== Oryza sativa P0452F10.23-1 – D-isomer specific 2-hydroxyacid dehydrogenase ==

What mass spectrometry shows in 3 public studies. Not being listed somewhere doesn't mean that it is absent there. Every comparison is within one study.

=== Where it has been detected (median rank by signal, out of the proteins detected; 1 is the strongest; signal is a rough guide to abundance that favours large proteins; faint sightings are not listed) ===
* leaf	rank 980 of 7700 (2 studies, 520 to 1400)
* seedling	rank 1600 of 4200 (1 study)
* seed	rank 4000 of 6000 (1 study)

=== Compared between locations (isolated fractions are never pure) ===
* Oryza sativa; seed vs leaf: 4.7× lower (n=3)